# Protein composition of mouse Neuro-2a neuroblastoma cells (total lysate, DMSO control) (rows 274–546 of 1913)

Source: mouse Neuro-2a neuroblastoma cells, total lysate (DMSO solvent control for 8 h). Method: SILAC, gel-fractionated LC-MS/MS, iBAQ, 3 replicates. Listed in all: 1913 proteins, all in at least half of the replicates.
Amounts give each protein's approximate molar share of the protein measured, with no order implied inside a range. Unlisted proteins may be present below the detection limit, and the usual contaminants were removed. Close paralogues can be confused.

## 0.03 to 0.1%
- Acat1
- Acly
- Acot7
- Actr2
- Aldh18a1
- Alyref/Alyref2
- Anp32b
- Anxa2
- Anxa5
- Arl6ip5
- Arl8b
- Ass1
- Atp1a1
- Atp5f1d
- Atp6v1g1
- Bcap31
- Btf3
- Cbx3
- Cd63
- Chchd3
- Chtop
- Clic1
- Clic4
- Cnpy2
- Cox5a
- Cse1l
- Csnk2a1
- Cyb5r1
- Dbi
- Ddost
- Ddx21
- Dynll1
- Dynlt1
- Eif3f
- Eif3k
- Eif4h
- Eif6
- Eloc
- Eprs1
- Erp29
- Fabp5
- Fau
- Fh
- Fkbp3
- Fkbp4
- Fscn1
- G3bp1
- Ganab
- Gdi2
- Gnb1
- Hnrnpf
- Hsd17b12
- Hsph1
- Hyou1
- Idh2
- Immt
- Khdrbs1
- Kpna2
- Kpnb1
- Lamtor3
- Lmna
- Lmnb1
- Lonp1
- Lsm3
- Manf
- Marcksl1
- Mtatp8
- Mtch2
- Mtpn
- Mybbp1a
- Mydgf
- Myl12b
- Nme2
- Nop56
- Nop58
- Otub1
- Oxct1
- Pa2g4
- Pabpn1
- Park7
- Pcbp1
- Pcbp2
- Pdha1
- Pdhb
- Pdia4
- Pgrmc1
- Plod3
- Ppp1ca
- Ppp2r1a
- Prdx3
- Prkar1a
- Prkcsh
- Prpf19
- Psma1
- Psma2
- Psma3
- Psma6
- Psma7
- Psmb1
- Psmb6
- Psph
- Ptges3
- Rab11b/Rab11a
- Rab14
- Rab1a
- Rab2a
- Raly
- Ranbp1
- Rap1b/Rap1a
- Rbmxl1/Rbmx
- Rcc2
- Rpl35a
- Rpn2
- Rps23
- Rps27l
- Rps5
- Rsl1d1
- Rtn4
- Sarnp
- Scarb2
- Sccpdh
- Sec61g
- Slirp
- Snd1
- Snrpa
- Snrpd2
- Snrpf
- Snrpg
- Snu13
- Sod2
- Sqstm1
- Srsf1
- Srsf2
- Srsf7
- Ssr4
- Stmn2
- Sub1
- Taldo1
- Timm13
- Timm9
- Tmco1
- Tmem33
- Tpt1
- Tsn
- Ube2n
- Uqcr10
- Uqcrb
- Uqcrc1
- Vamp3/Vamp2
- Ywhaq

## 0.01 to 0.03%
- Aars1
- Actr3
- Adpgk
- Ahcy
- Aimp1
- Alad
- Anxa6
- Arhgdib
- Arln
- Atp1b1
- Atp5pb
- Atp6v1a
- Atp6v1e1
- Banf1
- Bpnt1
- Bsg
- Cand1
- Capza1
- Capzb
- Cdc42
- Cdk1
- Ckap4
- Clta
- Cltc
- Cops6
- Cops8
- Crip2
- Cyrib
- Ddah1
- Dhx9
- Dlat
- Dnaja1
- Dpysl2
- Dstn
- Eif2s1
- Eif2s3x/Eif2s3y
- Eif4a3
- Eif4e
- Elavl4
- Emb
- Emc2
- Ergic1
- Ero1a
- Fasn
- Fis1
- Fkbp2
- Flna
- Fth1
- Fubp1
- Gnb2/Gnb4
- Grpel1
- H2ax
- Hadha
- Hnrnpa0
- Hspa4
- Ifitm3
- Ina
- Kars1
- Khsrp
- Lap3
- Macroh2a1
- Map1lc3b
- Marcks
- Mat2a
- Matr3
- Mcm7
- Nars1
- Npm3
- Nudt21
- P10404 – MLV-related proviral Env polyprotein
- Pcna
- Pfdn2
- Pgd
- Ppa1
- Ppp1cb
- Prps1
- Psmb3
- Psmb5
- Psmd14
- Psme1
- Pycr2
- Rab10
- Rab18
- Rab21
- Rars1
- Rbbp7
- Rbm14
- Rbm3
- Rcc1
- Rdh11
- Rdx
- Rer1
- Rhoa
- Rpf2
- Rpl34
- Rpl37a
- Sar1b
- Sec22b
- Serbp1
- Snrpa1
- Sptan1
- Sptbn1
- Ssr1
- Stom
- Stoml2
- Stt3a
- Stx12
- Suclg1
- Suclg2
- Timm50
- Tmed10
- Tmem109
- Tmpo
- Trap1
- Trmt112
- Tufm
- Ube2d3/Ube2d2
- Ube2i
- Ube2l3
- Uqcrfs1
- Vapb
- Vars1
- Yars1